# Glucose-6-phosphate 1-dehydrogenase (G6pdx), Cricetulus griseus [G4Y369]

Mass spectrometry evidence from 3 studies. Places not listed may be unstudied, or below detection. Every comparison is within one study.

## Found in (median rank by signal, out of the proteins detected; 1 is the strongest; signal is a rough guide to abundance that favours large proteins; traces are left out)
  CHO cells; no. 210 of 1100 (1 study)
  CHO-K1 cells; no. 260 of 820 (2 studies, 180 to 340)

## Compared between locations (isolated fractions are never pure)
  small extracellular vesicles vs soluble host cell protein, late death phase [Cricetulus griseus CHO-K1 cells]: quantified only in EV late death (n=2)